## ATP synthase F(1) complex subunit gamma, mitochondrial (ATP5F1C), Bos taurus [P05631]

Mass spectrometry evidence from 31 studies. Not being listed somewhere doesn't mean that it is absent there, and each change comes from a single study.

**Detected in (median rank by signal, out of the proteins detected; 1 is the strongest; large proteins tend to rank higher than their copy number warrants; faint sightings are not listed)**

- myoblasts | no. 110 of 4800 (1 study)
- soft palate epithelial cells (Bos taurus with Foot-and-mouth disease virus) | no. 99 of 2400 (1 study)
- kidney | no. 160 of 5200 (1 study)
- sperm | no. 150 of 1700 (3 studies, 130 to 220)
- cerebral cortex | no. 150 of 1200 (1 study)
- cumulus cells | no. 240 of 2100 (1 study)
- granulosa cells | no. 340 of 4100 (1 study)
- MDBK cells (Bos taurus with Caprine alphaherpesvirus 1) | no. 330 of 3100 (1 study)
- anterior pituitary | no. 370 of 3800 (1 study)
- MDBK cells | no. 380 of 3100 (1 study)
- longissimus thoracis muscle | no. 170 of 600 (1 study)
- blastocyst | no. 340 of 2200 (2 studies, 320 to 350)
- peripheral blood lymphocytes | no. 320 of 1900 (1 study)
- embryo | no. 310 of 1700 (1 study)
- 8-12 cell embryo | no. 310 of 1600 (1 study)
- 4-6 cell embryo | no. 320 of 1600 (1 study)
- arcuate nucleus | no. 580 of 4300 (1 study)
- skeletal muscle | no. 270 of 940 (1 study)
- milk somatic cells | no. 380 of 1500 (1 study)
- endometrial epithelial cells | no. 420 of 1700 (1 study)
- testis | no. 770 of 4400 (1 study)
- corpus luteum | no. 510 of 1700 (1 study)
- oocytes | no. 370 of 840 (1 study)
- rumen epithelium | no. 720 of 3000 (1 study)
- submandibular gland | no. 1700 of 3100 (1 study)

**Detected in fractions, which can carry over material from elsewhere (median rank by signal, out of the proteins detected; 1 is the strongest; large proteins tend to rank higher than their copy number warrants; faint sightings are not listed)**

- heart, mitochondria | no. 22 of 3500 (1 study)
- retinal rod outer segment discs, membranes | no. 37 of 380 (1 study)
- rod outer segments, membranes | no. 190 of 2900 (1 study)
- liver, membranes | no. 220 of 1000 (1 study)
- oviduct, decellularized extracellular matrix | no. 640 of 2500 (1 study)

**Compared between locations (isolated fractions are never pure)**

- insoluble fraction of lens cortex fiber cells from bovine lenses; outer cortex region 2 vs inner cortex: 5x higher (n=4)